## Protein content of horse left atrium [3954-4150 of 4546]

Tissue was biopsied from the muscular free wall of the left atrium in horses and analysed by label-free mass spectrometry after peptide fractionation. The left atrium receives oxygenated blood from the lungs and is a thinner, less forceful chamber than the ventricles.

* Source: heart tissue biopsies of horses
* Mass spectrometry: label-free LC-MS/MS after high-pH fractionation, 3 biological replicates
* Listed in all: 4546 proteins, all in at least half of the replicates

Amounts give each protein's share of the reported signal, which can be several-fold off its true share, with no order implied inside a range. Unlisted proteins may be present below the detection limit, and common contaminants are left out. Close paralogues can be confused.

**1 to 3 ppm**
ABCD3 (ATP-binding cassette, sub-family D (ALD), member 3) [ENSECAP00000021465]; ADCK5 (aarF domain containing kinase 5) [ENSECAP00000016422]; ADD2 (adducin 2 (beta)) [ENSECAP00000022155]; AGAP3 (ArfGAP with GTPase domain, ankyrin repeat and PH domain 3) [ENSECAP00000018626]; AKTIP (AKT interacting protein) [ENSECAP00000017958]; ALS2 (amyotrophic lateral sclerosis 2 (juvenile)) [ENSECAP00000008257]; ANKRD28 (ankyrin repeat domain 28) [ENSECAP00000017553]; APOM (apolipoprotein M) [ENSECAP00000013558]; ARF6 (ADP-ribosylation factor 6) [ENSECAP00000003574]; ARHGAP12 (Rho GTPase activating protein 12) [ENSECAP00000012431]; ARHGAP29 (Rho GTPase activating protein 29) [ENSECAP00000007907]; ARHGAP5 (Rho GTPase activating protein 5) [ENSECAP00000014947]; ARHGEF10L (Rho guanine nucleotide exchange factor (GEF) 10-like) [ENSECAP00000005874]; ARL1 (ADP-ribosylation factor-like protein 1-like protein) [ENSECAP00000000316]; ARL8A (ADP-ribosylation factor-like 8A) [ENSECAP00000018735]; ARMCX2 (armadillo repeat containing, X-linked 2) [ENSECAP00000021598]; ATP1B2 (ATPase, Na+/K+ transporting, beta 2 polypeptide) [ENSECAP00000006084]; BAG1 (BCL2-associated athanogene) [ENSECAP00000015620]; BCL2L1 (BCL2-like 1) [ENSECAP00000014770]; C11orf54 (chromosome 11 open reading frame 54) [ENSECAP00000012835]; C12orf10 (chromosome 12 open reading frame 10) [ENSECAP00000009272]; C1orf27 (chromosome 1 open reading frame 27) [ENSECAP00000006484].
C6 (complement component 6) [ENSECAP00000019408]; CAPS (calcyphosine) [ENSECAP00000021574]; CASK (calcium/calmodulin-dependent serine protein kinase (MAGUK family)) [ENSECAP00000012269]; CDC37L1 (cell division cycle 37-like 1) [ENSECAP00000000220]; CDC42EP1 (CDC42 effector protein (Rho GTPase binding) 1) [ENSECAP00000005157]; CDK6 (cyclin-dependent kinase 6) [ENSECAP00000014071]; CDKN1B (cyclin-dependent kinase inhibitor 1B (p27, Kip1)) [ENSECAP00000020963]; CERS4 (ceramide synthase 4) [ENSECAP00000000350]; CFDP1 (craniofacial development protein 1) [ENSECAP00000022896]; CGGBP1 (CGG triplet repeat binding protein 1) [ENSECAP00000003672]; CHM (choroideremia (Rab escort protein 1)) [ENSECAP00000016799]; CNPY4 (canopy FGF signaling regulator 4) [ENSECAP00000019277]; COL1A1 (collagen, type I, alpha 1) [ENSECAP00000016474]; COQ4 (coenzyme Q4) [ENSECAP00000000290]; CTCF (CCCTC-binding factor (zinc finger protein)) [ENSECAP00000013721]; CTNNBIP1 (catenin, beta interacting protein 1) [ENSECAP00000022954]; DEPTOR (DEP domain containing MTOR-interacting protein) [ENSECAP00000018839]; DGUOK (deoxyguanosine kinase) [ENSECAP00000011830]; DMXL1 (Dmx-like 1) [ENSECAP00000021139]; DPM1 (dolichyl-phosphate mannosyltransferase polypeptide 1, catalytic subunit) [ENSECAP00000009289]; DTX3L (deltex 3 like, E3 ubiquitin ligase) [ENSECAP00000007668]; EFHD2 (EF-hand domain family, member D2) [ENSECAP00000023026].
EGFR (epidermal growth factor receptor) [ENSECAP00000008846]; ELN (elastin) [ENSECAP00000008976]; ELP3 (elongator acetyltransferase complex subunit 3) [ENSECAP00000012517]; EMC4 (ER membrane protein complex subunit 4) [ENSECAP00000022613]; ENSECAG00000008805 (Uncharacterized protein) [ENSECAP00000006785]; ENSECAG00000013060 (Uncharacterized protein) [ENSECAP00000010823]; ENSECAG00000013600 (Uncharacterized protein) [ENSECAP00000011426]; ENSECAG00000014887 (Uncharacterized protein) [ENSECAP00000012637]; ENSECAG00000015895 (Uncharacterized protein) [ENSECAP00000013484]; ENSECAG00000016499 (Uncharacterized protein) [ENSECAP00000014046]; ENSECAG00000018562 (Biogenesis of lysosome-related organelles complex 1 subunit 6) [ENSECAP00000016155]; ENSECAG00000019130 (Uncharacterized protein) [ENSECAP00000016711]; EPHA4 (EPH receptor A4) [ENSECAP00000011895]; EPN3 (epsin 3) [ENSECAP00000003635]; ERO1B (ERO1-like beta (S. cerevisiae)) [ENSECAP00000007176]; FAAH (fatty acid amide hydrolase) [ENSECAP00000021343]; FAM120C (family with sequence similarity 120C) [ENSECAP00000000015]; FAM3C (family with sequence similarity 3, member C) [ENSECAP00000006628]; FAS (Fas cell surface death receptor) [ENSECAP00000011566]; FCHO2 (FCH domain only 2) [ENSECAP00000021235]; FDX2 (ferredoxin 1-like) [ENSECAP00000006249]; FHOD1 (formin homology 2 domain containing 1) [ENSECAP00000011496].
FKBP7 (FK506 binding protein 7) [ENSECAP00000006148]; GAMT (guanidinoacetate N-methyltransferase) [ENSECAP00000007589]; GBF1 (golgi brefeldin A resistant guanine nucleotide exchange factor 1) [ENSECAP00000021486]; GGACT (gamma-glutamylamine cyclotransferase) [ENSECAP00000002169]; GIMAP4 (GTPase, IMAP family member 4) [ENSECAP00000005664]; GKAP1 (G kinase anchoring protein 1) [ENSECAP00000009501]; GNAI3 (guanine nucleotide binding protein (G protein), alpha inhibiting activity polypeptide 3) [ENSECAP00000007976]; GNB4 (guanine nucleotide binding protein (G protein), beta polypeptide 4) [ENSECAP00000006411]; GTF2F1 (general transcription factor IIF, polypeptide 1, 74kDa) [ENSECAP00000000251]; GVIN1 (Uncharacterized protein) [ENSECAP00000001811]; HTT (huntingtin) [ENSECAP00000007891]; HYKK (hydroxylysine kinase) [ENSECAP00000005619]; IDI1 (isopentenyl-diphosphate delta isomerase 1) [ENSECAP00000022536]; IGFBP5 (Uncharacterized protein) [ENSECAP00000011203]; IK (WD repeat domain 55) [ENSECAP00000011039]; ITGA3 (integrin, alpha 3 (antigen CD49C, alpha 3 subunit of VLA-3 receptor)) [ENSECAP00000013928]; ITPR1 (inositol 1,4,5-trisphosphate receptor, type 1) [ENSECAP00000019394]; JPT1 (hematological and neurological expressed 1) [ENSECAP00000016438]; KCMF1 (potassium channel modulatory factor 1) [ENSECAP00000022383]; KIAA0391 (Uncharacterized protein) [ENSECAP00000016792]; KIAA1468 [ENSECAP00000005972]; L3HYPDH (L-3-hydroxyproline dehydratase (trans-)) [ENSECAP00000015454].
LIMA1 (LIM domain and actin binding 1) [ENSECAP00000022850]; LPAR1 (lysophosphatidic acid receptor 1) [ENSECAP00000014255]; LRCH3 (leucine-rich repeats and calponin homology (CH) domain containing 3) [ENSECAP00000021315]; LYSMD1 (LysM, putative peptidoglycan-binding, domain containing 1) [ENSECAP00000022266]; MAP4K4 (mitogen-activated protein kinase kinase kinase kinase 4) [ENSECAP00000006954]; MAP7D3 (MAP7 domain containing 3) [ENSECAP00000000499]; MAPK8IP3 (mitogen-activated protein kinase 8 interacting protein 3) [ENSECAP00000014746]; MAST2 (microtubule associated serine/threonine kinase 2) [ENSECAP00000007571]; MEF2D (myocyte enhancer factor 2D) [ENSECAP00000018070]; MICAL1 (microtubule associated monooxygenase, calponin and LIM domain containing 1) [ENSECAP00000017058]; MICAL3 (Uncharacterized protein) [ENSECAP00000013886]; MMS19 (MMS19 nucleotide excision repair homolog (S. cerevisiae)) [ENSECAP00000007890]; MON1A (MON1 secretory trafficking family member A) [ENSECAP00000021373]; MRC1 (mannose receptor, C type 1) [ENSECAP00000009084]; MRPL42 (mitochondrial ribosomal protein L42) [ENSECAP00000023077]; MTMR9 (myotubularin related protein 9) [ENSECAP00000012127]; MXRA5 (matrix-remodelling associated 5) [ENSECAP00000015067]; N4BP1 (NEDD4 binding protein 1) [ENSECAP00000021723]; NAT14 (N-acetyltransferase 14 (GCN5-related, putative)) [ENSECAP00000016229]; NCOA2 (nuclear receptor coactivator 2) [ENSECAP00000006796]; NEMF (nuclear export mediator factor) [ENSECAP00000015449]; NFKB2 (nuclear factor of kappa light polypeptide gene enhancer in B-cells 2 (p49/p100)) [ENSECAP00000017595].
NME4 (NME/NM23 nucleoside diphosphate kinase 4) [ENSECAP00000017660]; NOLC1 (Uncharacterized protein) [ENSECAP00000022278]; NT5C3B (5-nucleotidase, cytosolic IIIB) [ENSECAP00000020784]; NUMB (numb homolog (Drosophila)) [ENSECAP00000014560]; NUP155 (nucleoporin 155kDa) [ENSECAP00000005879]; OSGEPL1 (O-sialoglycoprotein endopeptidase-like 1) [ENSECAP00000009603]; OTUD7B (OTU deubiquitinase 7B) [ENSECAP00000017121]; OXLD1 (oxidoreductase-like domain containing 1) [ENSECAP00000009513]; OXNAD1 (oxidoreductase NAD-binding domain containing 1) [ENSECAP00000012453]; P3H1 (leucine proline-enriched proteoglycan (leprecan) 1) [ENSECAP00000020414]; PAK4 (p21 protein (Cdc42/Rac)-activated kinase 4) [ENSECAP00000014993]; PARP16 (poly (ADP-ribose) polymerase family, member 16) [ENSECAP00000009200]; PCDH1 (protocadherin 1) [ENSECAP00000012851]; PDE4D (phosphodiesterase 4D, cAMP-specific) [ENSECAP00000011866]; PDXP (pyridoxal (pyridoxine, vitamin B6) phosphatase) [ENSECAP00000002171]; PICK1 (protein interacting with PRKCA 1) [ENSECAP00000003903]; PIGT (phosphatidylinositol glycan anchor biosynthesis, class T) [ENSECAP00000005712]; PITPNM2 (phosphatidylinositol transfer protein, membrane-associated 2) [ENSECAP00000022190]; POLR2I (polymerase (RNA) II (DNA directed) polypeptide I, 14.5kDa) [ENSECAP00000011342]; POLR2J (polymerase (RNA) II (DNA directed) polypeptide J, 13.3kDa) [ENSECAP00000020230]; PQBP1 (polyglutamine binding protein 1) [ENSECAP00000015054]; PRPF4 (pre-mRNA processing factor 4) [ENSECAP00000005573].
PRPH (peripherin) [ENSECAP00000008755]; PYURF (PIGY upstream reading frame) [ENSECAP00000001222]; QTRT1 (queuine tRNA-ribosyltransferase 1) [ENSECAP00000012589]; RAB28 (RAB28, member RAS oncogene family) [ENSECAP00000011699]; RABGGTB (Rab geranylgeranyltransferase, beta subunit) [ENSECAP00000017877]; RABL6 (RAB, member RAS oncogene family-like 6) [ENSECAP00000019618]; RALGAPA1 (Ral GTPase activating protein, alpha subunit 1 (catalytic)) [ENSECAP00000022549]; RAPGEF1 (Rap guanine nucleotide exchange factor (GEF) 1) [ENSECAP00000017059]; RAVER1 (ribonucleoprotein, PTB-binding 1) [ENSECAP00000022535]; RBKS (ribokinase) [ENSECAP00000018071]; RCC1 (regulator of chromosome condensation 1) [ENSECAP00000015007]; RDH11 (retinol dehydrogenase 11 (all-trans/9-cis/11-cis)) [ENSECAP00000018220]; RECK (reversion-inducing-cysteine-rich protein with kazal motifs) [ENSECAP00000008595]; RUFY2 (RUN and FYVE domain containing 2) [ENSECAP00000009397]; SCAF8 (SR-related CTD-associated factor 8) [ENSECAP00000004716]; SCAPER (S-phase cyclin A-associated protein in the ER) [ENSECAP00000022871]; SDHAF1 (succinate dehydrogenase complex assembly factor 1) [ENSECAP00000000088]; SEC61A2 (Sec61 alpha 2 subunit (S. cerevisiae)) [ENSECAP00000006114]; SERPINE2 (serpin peptidase inhibitor, clade E (nexin, plasminogen activator inhibitor type 1), member 2) [ENSECAP00000013972]; SLC3A2 (solute carrier family 3 (amino acid transporter heavy chain), member 2) [ENSECAP00000007939]; SLC7A6OS (solute carrier family 7, member 6 opposite strand) [ENSECAP00000007133]; SLC9A3R1 (solute carrier family 9, subfamily A (NHE3, cation proton antiporter 3), member 3 regulator 1) [ENSECAP00000012156].
SMCR8 (Smith-Magenis syndrome chromosome region, candidate 8) [ENSECAP00000013864]; SMG9 (SMG9 nonsense mediated mRNA decay factor) [ENSECAP00000005554]; SNX15 (sorting nexin 15) [ENSECAP00000015819]; SPATS2L (spermatogenesis associated, serine-rich 2-like) [ENSECAP00000016191]; ST3GAL6 (ST3 beta-galactoside alpha-2,3-sialyltransferase 6) [ENSECAP00000008538]; STX2 (syntaxin 2) [ENSECAP00000012542]; SYN1 (synapsin I) [ENSECAP00000002205]; TAGLN3 (transgelin 3) [ENSECAP00000007857]; TBC1D23 (TBC1 domain family, member 23) [ENSECAP00000021753]; TBL1X (Uncharacterized protein) [ENSECAP00000013364]; TCOF1 (Treacher Collins-Franceschetti syndrome 1) [ENSECAP00000012329]; TEX2 (testis expressed 2) [ENSECAP00000020163]; THOC7 (Uncharacterized protein) [ENSECAP00000000460]; TM9SF4 (transmembrane 9 superfamily protein member 4) [ENSECAP00000000399]; TMEM159 (transmembrane protein 159) [ENSECAP00000008557]; TMEM41B (transmembrane protein 41B) [ENSECAP00000022769]; TMEM65 (transmembrane protein 65) [ENSECAP00000006374]; TMTC3 (transmembrane and tetratricopeptide repeat containing 3) [ENSECAP00000018118]; TRAPPC1 (trafficking protein particle complex 1) [ENSECAP00000009245]; TRAPPC13 (trafficking protein particle complex 13) [ENSECAP00000010137]; TRAPPC3 (trafficking protein particle complex 3) [ENSECAP00000010296]; TRAPPC4 (trafficking protein particle complex 4) [ENSECAP00000004298].
TRIM38 (tripartite motif containing 38) [ENSECAP00000021924]; TRIM63 (tripartite motif containing 63, E3 ubiquitin protein ligase) [ENSECAP00000021999]; TRMU (tRNA 5-methylaminomethyl-2-thiouridylate methyltransferase) [ENSECAP00000000395]; UBE2Q1 (ubiquitin-conjugating enzyme E2Q family member 1) [ENSECAP00000014579]; UBTF (upstream binding transcription factor, RNA polymerase I) [ENSECAP00000017086]; ULK3 (unc-51 like kinase 3) [ENSECAP00000018672]; VAMP8 (vesicle-associated membrane protein 8) [ENSECAP00000007420]; VIPAS39 (VPS33B interacting protein, apical-basolateral polarity regulator, spe-39 homolog) [ENSECAP00000017388]; VPS33B (vacuolar protein sorting 33 homolog B (yeast)) [ENSECAP00000022612]; VPS50 (coiled-coil domain containing 132) [ENSECAP00000020625]; VPS53 (vacuolar protein sorting 53 homolog (S. cerevisiae)) [ENSECAP00000005342]; WASF3 (WAS protein family, member 3) [ENSECAP00000000057]; WASHC4 [ENSECAP00000004488]; WDR47 (WD repeat domain 47) [ENSECAP00000006163]; WDR7 (WD repeat domain 7) [ENSECAP00000023001]; WDR91 (WD repeat domain 91) [ENSECAP00000007965]; WRNIP1 (Werner helicase interacting protein 1) [ENSECAP00000006358]; XIRP2 (xin actin-binding repeat containing 2) [ENSECAP00000002510]; YIF1B (Yip1 interacting factor homolog B (S. cerevisiae)) [ENSECAP00000013214]; YLPM1 (YLP motif containing 1) [ENSECAP00000014025]; ZC3HAV1 (zinc finger CCCH-type, antiviral 1) [ENSECAP00000015140].